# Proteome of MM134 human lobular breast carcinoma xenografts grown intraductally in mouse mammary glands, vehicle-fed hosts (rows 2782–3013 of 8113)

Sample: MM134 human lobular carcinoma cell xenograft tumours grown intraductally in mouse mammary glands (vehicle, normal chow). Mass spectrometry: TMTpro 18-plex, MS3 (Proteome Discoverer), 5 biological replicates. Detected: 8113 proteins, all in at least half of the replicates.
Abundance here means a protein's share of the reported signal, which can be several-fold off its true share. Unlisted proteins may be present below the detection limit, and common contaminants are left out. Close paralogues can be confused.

Rank	Symbol	Accession	Name	Matched species	Share (ppm)
2782	Ppp2r5e	Q61151	Serine/threonine-protein phosphatase 2A 56 kDa regulatory subunit epsilon isoform	Mus musculus	93
2783	Nucb2	P81117	Nucleobindin-2	Mus musculus	93
2784	Acyp2	P56375	Acylphosphatase-2	Mus musculus	93
2785	Uba2	Q9Z1F9	SUMO-activating enzyme subunit 2	Mus musculus	93
2786	ITGAE	P38570	Integrin alpha-E	Homo sapiens	93
2787	HSPG2	P98160	Basement membrane-specific heparan sulfate proteoglycan core protein	Homo sapiens	93
2788	Vars1	Q9Z1Q9	Valine--tRNA ligase	Mus musculus	93
2789	POLR1A	O95602	DNA-directed RNA polymerase I subunit RPA1	Homo sapiens	93
2790	Pcyox1	Q9CQF9	Prenylcysteine oxidase 1	Mus musculus	93
2791	DHCR24	Q15392	Delta(24)-sterol reductase	Homo sapiens	92
2792	AP1G1	O43747	AP-1 complex subunit gamma-1	Homo sapiens	92
2793	SMCHD1	A6NHR9	Structural maintenance of chromosomes flexible hinge domain-containing protein 1	Homo sapiens	92
2794	CNPY3	Q9BT09	Protein canopy homolog 3	Homo sapiens	92
2795	UTP14A	Q9BVJ6	U3 small nucleolar RNA-associated protein 14 homolog A	Homo sapiens	92
2796	NUP37	Q8NFH4	Nucleoporin Nup37	Homo sapiens	92
2797	Pcolce	Q61398	Procollagen C-endopeptidase enhancer 1	Mus musculus	92
2798	GNL3	Q9BVP2	Guanine nucleotide-binding protein-like 3	Homo sapiens	92
2799	Rbbp9	O88851	Serine hydrolase RBBP9	Mus musculus	92
2800	Atp5pf	P97450	ATP synthase peripheral stalk subunit F6, mitochondrial	Mus musculus	92
2801	DCAF7	P61962	DDB1- and CUL4-associated factor 7	Homo sapiens	92
2802	Rpl7	P14148	Large ribosomal subunit protein uL30	Mus musculus	92
2803	Tpd52l2	Q9CYZ2	Tumor protein D54	Mus musculus	92
2804	TRMT10C	Q7L0Y3	tRNA methyltransferase 10 homolog C	Homo sapiens	92
2805	WTAP	Q15007	Pre-mRNA-splicing regulator WTAP	Homo sapiens	92
2806	Gosr1	O88630	Golgi SNAP receptor complex member 1	Mus musculus	92
2807	Clec10a	P49300	C-type lectin domain family 10 member A	Mus musculus	92
2808	PLOD3	O60568	Multifunctional procollagen lysine hydroxylase and glycosyltransferase LH3	Homo sapiens	92
2809	NDUFS2	O75306	NADH dehydrogenase [ubiquinone] iron-sulfur protein 2, mitochondrial	Homo sapiens	92
2810	SLAIN2	Q9P270	SLAIN motif-containing protein 2	Homo sapiens	92
2811	TRNT1	Q96Q11	CCA tRNA nucleotidyltransferase 1, mitochondrial	Homo sapiens	92
2812	ME2	P23368	NAD-dependent malic enzyme, mitochondrial	Homo sapiens	91
2813	ARPC3	O15145	Actin-related protein 2/3 complex subunit 3	Homo sapiens	91
2814	KPNA6	O60684	Importin subunit alpha-7	Homo sapiens	91
2815	Atp6v1h	Q8BVE3	V-type proton ATPase subunit H	Mus musculus	91
2816	SEPTIN4	O43236	Septin-4	Homo sapiens	91
2817	PLS1	Q14651	Plastin-1	Homo sapiens	91
2818	EML3	Q32P44	Echinoderm microtubule-associated protein-like 3	Homo sapiens	91
2819	RPRD2	Q5VT52	Regulation of nuclear pre-mRNA domain-containing protein 2	Homo sapiens	91
2820	SEC24D	O94855	Protein transport protein Sec24D	Homo sapiens	91
2821	COPZ1	P61923	Coatomer subunit zeta-1	Homo sapiens	91
2822	LHPP	Q9H008	Phospholysine phosphohistidine inorganic pyrophosphate phosphatase	Homo sapiens	91
2823	TXNDC9	O14530	Thioredoxin domain-containing protein 9	Homo sapiens	91
2824	RTN4IP1	Q8WWV3	NAD(P)H oxidoreductase RTN4IP1, mitochondrial	Homo sapiens	91
2825	RPL18	Q07020	Large ribosomal subunit protein eL18	Homo sapiens	91
2826	ANXA2	P07355	Annexin A2	Homo sapiens	91
2827	DDX41	Q9UJV9	Probable ATP-dependent RNA helicase DDX41	Homo sapiens	91
2828	MCAT	Q8IVS2	Malonyl-CoA-acyl carrier protein transacylase, mitochondrial	Homo sapiens	91
2829	SYNJ2BP	P57105	Synaptojanin-2-binding protein	Homo sapiens	91
2830	CLCC1	Q96S66	Chloride channel CLIC-like protein 1	Homo sapiens	91
2831	GPKOW	Q92917	G-patch domain and KOW motifs-containing protein	Homo sapiens	91
2832	GPC4	O75487	Glypican-4	Homo sapiens	91
2833	PCBD1	P61457	Pterin-4-alpha-carbinolamine dehydratase	Homo sapiens	91
2834	CLTA	P09496	Clathrin light chain A	Homo sapiens	90
2835	Prpf38a	Q4FK66	Pre-mRNA-splicing factor 38A	Mus musculus	90
2836	ARHGAP1	Q07960	Rho GTPase-activating protein 1	Homo sapiens	90
2837	SLC39A10	Q9ULF5	Zinc transporter ZIP10	Homo sapiens	90
2838	WDR54	Q9H977	WD repeat-containing protein 54	Homo sapiens	90
2839	Agpat2	Q8K3K7	1-acyl-sn-glycerol-3-phosphate acyltransferase beta	Mus musculus	90
2840	Dab2	P98078	Disabled homolog 2	Mus musculus	90
2841	DMXL1	Q9Y485	DmX-like protein 1	Homo sapiens	90
2842	PLAAT3	P53816	Phospholipase A and acyltransferase 3	Homo sapiens	90
2843	TBCD	Q9BTW9	Tubulin-specific chaperone D	Homo sapiens	90
2844	NUP210	Q8TEM1	Nuclear pore membrane glycoprotein 210	Homo sapiens	90
2845	Sorbs2	Q3UTJ2	Sorbin and SH3 domain-containing protein 2	Mus musculus	90
2846	PGM2L1	Q6PCE3	Glucose 1,6-bisphosphate synthase	Homo sapiens	90
2847	Lap3	Q9CPY7	Cytosol aminopeptidase	Mus musculus	90
2848	C2orf49	Q9BVC5	Ashwin	Homo sapiens	90
2849	HMGCS1	Q01581	Hydroxymethylglutaryl-CoA synthase, cytoplasmic	Homo sapiens	90
2850	WIPF2	Q8TF74	WAS/WASL-interacting protein family member 2	Homo sapiens	90
2851	CSTF2T	Q9H0L4	Cleavage stimulation factor subunit 2 tau variant	Homo sapiens	90
2852	POLR2D	O15514	DNA-directed RNA polymerase II subunit RPB4	Homo sapiens	90
2853	LRSAM1	Q6UWE0	E3 ubiquitin-protein ligase LRSAM1	Homo sapiens	90
2854	BABAM1	Q9NWV8	BRISC and BRCA1-A complex member 1	Homo sapiens	90
2855	Ada	P03958	Adenosine deaminase	Mus musculus	90
2856	LRRC57	Q8N9N7	Leucine-rich repeat-containing protein 57	Homo sapiens	90
2857	Anxa3	O35639	Annexin A3	Mus musculus	90
2858	PPM1F	P49593	Protein phosphatase 1F	Homo sapiens	90
2859	KIF2A	O00139	Kinesin-like protein KIF2A	Homo sapiens	89
2860	VPS13C	Q709C8	Intermembrane lipid transfer protein VPS13C	Homo sapiens	89
2861	AKAP1	Q92667	A-kinase anchor protein 1, mitochondrial	Homo sapiens	89
2862	TATDN3	Q17R31	Deoxyribonuclease TATDN3	Homo sapiens	89
2863	Acox1	Q9R0H0	Peroxisomal acyl-coenzyme A oxidase 1	Mus musculus	89
2864	VASP	P50552	Vasodilator-stimulated phosphoprotein	Homo sapiens	89
2865	Hadh	Q61425	Hydroxyacyl-coenzyme A dehydrogenase, mitochondrial	Mus musculus	89
2866	Ywhab	Q9CQV8	14-3-3 protein beta/alpha	Mus musculus	89
2867	Ezr	P26040	Ezrin	Mus musculus	89
2868	ARMC10	Q8N2F6	Armadillo repeat-containing protein 10	Homo sapiens	89
2869	HINT3	Q9NQE9	Adenosine 5'-monophosphoramidase HINT3	Homo sapiens	89
2870	FSD1L	Q9BXM9	FSD1-like protein	Homo sapiens	89
2871	QKI	Q96PU8	KH domain-containing RNA-binding protein QKI	Homo sapiens	89
2872	Mars1	Q68FL6	Methionine--tRNA ligase, cytoplasmic	Mus musculus	89
2873	WDHD1	O75717	WD repeat and HMG-box DNA-binding protein 1	Homo sapiens	89
2874	SNX1	Q13596	Sorting nexin-1	Homo sapiens	89
2875	ZW10	O43264	Centromere/kinetochore protein zw10 homolog	Homo sapiens	89
2876	SUPT5H	O00267	Transcription elongation factor SPT5	Homo sapiens	89
2877	Rida	P52760	2-iminobutanoate/2-iminopropanoate deaminase	Mus musculus	89
2878	DCAKD	Q8WVC6	Dephospho-CoA kinase domain-containing protein	Homo sapiens	89
2879	OXSR1	O95747	Serine/threonine-protein kinase OSR1	Homo sapiens	89
2880	AP1M1	Q9BXS5	AP-1 complex subunit mu-1	Homo sapiens	89
2881	DPP9	Q86TI2	Dipeptidyl peptidase 9	Homo sapiens	89
2882	Pdlim5	Q8CI51	PDZ and LIM domain protein 5	Mus musculus	89
2883	YEATS4	O95619	YEATS domain-containing protein 4	Homo sapiens	89
2884	H3-7	Q5TEC6	Histone H3-7	Homo sapiens	89
2885	NENF	Q9UMX5	Neudesin	Homo sapiens	88
2886	TPD52L1	Q16890	Tumor protein D53	Homo sapiens	88
2887	Uqcrh	P99028	Cytochrome b-c1 complex subunit 6, mitochondrial	Mus musculus	88
2888	NELFCD	Q8IXH7	Negative elongation factor C/D	Homo sapiens	88
2889	SIRT3	Q9NTG7	NAD-dependent protein deacetylase sirtuin-3, mitochondrial	Homo sapiens	88
2890	AK1	P00568	Adenylate kinase isoenzyme 1	Homo sapiens	88
2891	USP8	P40818	Ubiquitin carboxyl-terminal hydrolase 8	Homo sapiens	88
2892	AP3D1	O14617	AP-3 complex subunit delta-1	Homo sapiens	88
2893	PRRC2B	Q5JSZ5	Protein PRRC2B	Homo sapiens	88
2894	ITGAV	P06756	Integrin alpha-V	Homo sapiens	88
2895	UFM1	P61960	Ubiquitin-fold modifier 1	Homo sapiens	88
2896	PSMD2	Q13200	26S proteasome non-ATPase regulatory subunit 2	Homo sapiens	88
2897	Vps33a	Q9D2N9	Vacuolar protein sorting-associated protein 33A	Mus musculus	88
2898	PSMA4	P25789	Proteasome subunit alpha type-4	Homo sapiens	88
2899	FOXK1	P85037	Forkhead box protein K1	Homo sapiens	88
2900	GPR108	Q9NPR9	Protein GPR108	Homo sapiens	88
2901	CDS2	O95674	Phosphatidate cytidylyltransferase 2	Homo sapiens	88
2902	Hspa5	P20029	Endoplasmic reticulum chaperone BiP	Mus musculus	87
2903	PYCARD	Q9ULZ3	Apoptosis-associated speck-like protein containing a CARD	Homo sapiens	87
2904	ZDHHC5	Q9C0B5	Palmitoyltransferase ZDHHC5	Homo sapiens	87
2905	Wdr45	Q91VM3	WD repeat domain phosphoinositide-interacting protein 4	Mus musculus	87
2906	DPCD	Q9BVM2	Protein DPCD	Homo sapiens	87
2907	MTX3	Q5HYI7	Metaxin-3	Homo sapiens	87
2908	GPR89B	P0CG08	Golgi pH regulator B	Homo sapiens	87
2909	Ndufs1	Q91VD9	NADH-ubiquinone oxidoreductase 75 kDa subunit, mitochondrial	Mus musculus	87
2910	Trex1	Q91XB0	Three-prime repair exonuclease 1	Mus musculus	87
2911	SIRT2	Q8IXJ6	NAD-dependent protein deacetylase sirtuin-2	Homo sapiens	87
2912	Eef1b	O70251	Elongation factor 1-beta	Mus musculus	87
2913	PHYH	O14832	Phytanoyl-CoA dioxygenase, peroxisomal	Homo sapiens	87
2914	DNTTIP1	Q9H147	Deoxynucleotidyltransferase terminal-interacting protein 1	Homo sapiens	87
2915	PPIL3	Q9H2H8	Peptidyl-prolyl cis-trans isomerase-like 3	Homo sapiens	87
2916	Sh3bgrl	Q9JJU8	Adapter Sh3bgrl	Mus musculus	87
2917	Glrx3	Q9CQM9	Glutaredoxin-3	Mus musculus	87
2918	AMBP	P02760	Protein AMBP	Homo sapiens	87
2919	Entpd2	O55026	Ectonucleoside triphosphate diphosphohydrolase 2	Mus musculus	87
2920	BRCC3	P46736	Lys-63-specific deubiquitinase BRCC36	Homo sapiens	87
2921	EML2	O95834	Echinoderm microtubule-associated protein-like 2	Homo sapiens	87
2922	Slc25a4	P48962	ADP/ATP translocase 1	Mus musculus	87
2923	LIN7C	Q9NUP9	Protein lin-7 homolog C	Homo sapiens	87
2924	NAPA	P54920	Alpha-soluble NSF attachment protein	Homo sapiens	87
2925	PSMD9	O00233	26S proteasome non-ATPase regulatory subunit 9	Homo sapiens	87
2926	VARS1	P26640	Valine--tRNA ligase	Homo sapiens	87
2927	LARP1	Q6PKG0	La-related protein 1	Homo sapiens	86
2928	NUP160	Q12769	Nuclear pore complex protein Nup160	Homo sapiens	86
2929	SNX9	Q9Y5X1	Sorting nexin-9	Homo sapiens	86
2930	Ap1b1	O35643	AP-1 complex subunit beta-1	Mus musculus	86
2931	Nap1l4	Q78ZA7	Nucleosome assembly protein 1-like 4	Mus musculus	86
2932	PTDSS2	Q9BVG9	Phosphatidylserine synthase 2	Homo sapiens	86
2933	PELP1	Q8IZL8	Proline-, glutamic acid- and leucine-rich protein 1	Homo sapiens	86
2934	AVL9	Q8NBF6	Late secretory pathway protein AVL9 homolog	Homo sapiens	86
2935	PYCR2	Q96C36	Pyrroline-5-carboxylate reductase 2	Homo sapiens	86
2936	Bcat2	O35855	Branched-chain-amino-acid aminotransferase, mitochondrial	Mus musculus	86
2937	NSMCE2	Q96MF7	E3 SUMO-protein ligase NSE2	Homo sapiens	86
2938	DCTPP1	Q9H773	dCTP pyrophosphatase 1	Homo sapiens	86
2939	Trappc6b	Q9D289	Trafficking protein particle complex subunit 6B	Mus musculus	86
2940	HLTF	Q14527	Helicase-like transcription factor	Homo sapiens	86
2941	NMD3	Q96D46	60S ribosomal export protein NMD3	Homo sapiens	86
2942	DYRK1A	Q13627	Dual specificity tyrosine-phosphorylation-regulated kinase 1A	Homo sapiens	86
2943	OGA	O60502	Protein O-GlcNAcase	Homo sapiens	86
2944	USP5	P45974	Ubiquitin carboxyl-terminal hydrolase 5	Homo sapiens	86
2945	Cox5b	P19536	Cytochrome c oxidase subunit 5B, mitochondrial	Mus musculus	86
2946	LSM12	Q3MHD2	Protein LSM12	Homo sapiens	86
2947	Dpysl2	O08553	Dihydropyrimidinase-related protein 2	Mus musculus	85
2948	Lamp2	P17047	Lysosome-associated membrane glycoprotein 2	Mus musculus	85
2949	SLC25A6	P12236	ADP/ATP translocase 3	Homo sapiens	85
2950	Impa1	O55023	Inositol monophosphatase 1	Mus musculus	85
2951	PRUNE1	Q86TP1	Exopolyphosphatase PRUNE1	Homo sapiens	85
2952	MTARC2	Q969Z3	Mitochondrial amidoxime reducing component 2	Homo sapiens	85
2953	Azgp1	Q64726	Zinc-alpha-2-glycoprotein	Mus musculus	85
2954	Sorbs1	Q62417	Sorbin and SH3 domain-containing protein 1	Mus musculus	85
2955	MRPL20	Q9BYC9	Large ribosomal subunit protein bL20m	Homo sapiens	85
2956	UBXN1	Q04323	UBX domain-containing protein 1	Homo sapiens	85
2957	UTP15	Q8TED0	U3 small nucleolar RNA-associated protein 15 homolog	Homo sapiens	85
2958	ECSIT	Q9BQ95	Evolutionarily conserved signaling intermediate in Toll pathway, mitochondrial	Homo sapiens	85
2959	Aebp1	Q640N1	Adipocyte enhancer-binding protein 1	Mus musculus	85
2960	DNAJB6	O75190	DnaJ homolog subfamily B member 6	Homo sapiens	85
2961	Cacna2d1	O08532	Voltage-dependent calcium channel subunit alpha-2/delta-1	Mus musculus	85
2962	IRF2	P14316	Interferon regulatory factor 2	Homo sapiens	85
2963	Ifi204	P0DOV2	Interferon-activable protein 204	Mus musculus	85
2964	S100A14	Q9HCY8	Protein S100-A14	Homo sapiens	85
2965	HNRNPA0	Q13151	Heterogeneous nuclear ribonucleoprotein A0	Homo sapiens	85
2966	Pon2	Q62086	Serum paraoxonase/arylesterase 2	Mus musculus	85
2967	SF3A3	Q12874	Splicing factor 3A subunit 3	Homo sapiens	85
2968	CCDC9	Q9Y3X0	Coiled-coil domain-containing protein 9	Homo sapiens	85
2969	XPNPEP1	Q9NQW7	Xaa-Pro aminopeptidase 1	Homo sapiens	85
2970	Ubqln2	Q9QZM0	Ubiquilin-2	Mus musculus	84
2971	Ahcyl2	Q68FL4	Putative adenosylhomocysteinase 3	Mus musculus	84
2972	NVL	O15381	Nuclear valosin-containing protein-like	Homo sapiens	84
2973	LNPEP	Q9UIQ6	Leucyl-cystinyl aminopeptidase	Homo sapiens	84
2974	LGALS8	O00214	Galectin-8	Homo sapiens	84
2975	GOLGA5	Q8TBA6	Golgin subfamily A member 5	Homo sapiens	84
2976	NGLY1	Q96IV0	Peptide-N(4)-(N-acetyl-beta-glucosaminyl)asparagine amidase	Homo sapiens	84
2977	Agap3	Q8VHH5	Arf-GAP with GTPase, ANK repeat and PH domain-containing protein 3	Mus musculus	84
2978	LEMD2	Q8NC56	LEM domain-containing protein 2	Homo sapiens	84
2979	Bche	Q03311	Cholinesterase	Mus musculus	84
2980	BRIX1	Q8TDN6	Ribosome biogenesis protein BRX1 homolog	Homo sapiens	84
2981	URI1	O94763	Unconventional prefoldin RPB5 interactor 1	Homo sapiens	84
2982	Mapk14	P47811	Mitogen-activated protein kinase 14	Mus musculus	84
2983	ACOX1	Q15067	Peroxisomal acyl-coenzyme A oxidase 1	Homo sapiens	84
2984	Tor1aip1	Q921T2	Torsin-1A-interacting protein 1	Mus musculus	84
2985	ARGLU1	Q9NWB6	Arginine and glutamate-rich protein 1	Homo sapiens	84
2986	Tmem43	Q9DBS1	Transmembrane protein 43	Mus musculus	84
2987	HEATR5B	Q9P2D3	HEAT repeat-containing protein 5B	Homo sapiens	84
2988	Ppia	P17742	Peptidyl-prolyl cis-trans isomerase A	Mus musculus	84
2989	PRKCD	Q05655	Protein kinase C delta type	Homo sapiens	84
2990	BPTF	Q12830	Nucleosome-remodeling factor subunit BPTF	Homo sapiens	84
2991	Lima1	Q9ERG0	LIM domain and actin-binding protein 1	Mus musculus	84
2992	Sh3bgr	Q9WUZ7	SH3 domain-binding glutamic acid-rich protein	Mus musculus	84
2993	FNBP4	Q8N3X1	Formin-binding protein 4	Homo sapiens	84
2994	ISOC2	Q96AB3	Isochorismatase domain-containing protein 2	Homo sapiens	84
2995	RPL21	P46778	Large ribosomal subunit protein eL21	Homo sapiens	83
2996	RAD9A	Q99638	Cell cycle checkpoint control protein RAD9A	Homo sapiens	83
2997	PIK3R4	Q99570	Phosphoinositide 3-kinase regulatory subunit 4	Homo sapiens	83
2998	Pycard	Q9EPB4	Apoptosis-associated speck-like protein containing a CARD	Mus musculus	83
2999	ARHGEF10L	Q9HCE6	Rho guanine nucleotide exchange factor 10-like protein	Homo sapiens	83
3000	Tmed3	Q78IS1	Transmembrane emp24 domain-containing protein 3	Mus musculus	83
3001	COA1	Q9GZY4	Cytochrome c oxidase assembly factor 1 homolog	Homo sapiens	83
3002	BUD31	P41223	Protein BUD31 homolog	Homo sapiens	83
3003	HMGB3	O15347	High mobility group protein B3	Homo sapiens	83
3004	PCBD2	Q9H0N5	Pterin-4-alpha-carbinolamine dehydratase 2	Homo sapiens	83
3005	Farsb	Q9WUA2	Phenylalanine--tRNA ligase beta subunit	Mus musculus	83
3006	ATP6V1G1	O75348	V-type proton ATPase subunit G 1	Homo sapiens	83
3007	Pgm5	Q8BZF8	Phosphoglucomutase-like protein 5	Mus musculus	83
3008	S100a13	P97352	Protein S100-A13	Mus musculus	83
3009	ENDOG	Q14249	Endonuclease G, mitochondrial	Homo sapiens	83
3010	Ctsa	P16675	Lysosomal protective protein	Mus musculus	83
3011	Col3a1	P08121	Collagen alpha-1(III) chain	Mus musculus	83
3012	Lpl	P11152	Lipoprotein lipase	Mus musculus	83
3013	CWF19L1	Q69YN2	CWF19-like protein 1	Homo sapiens	83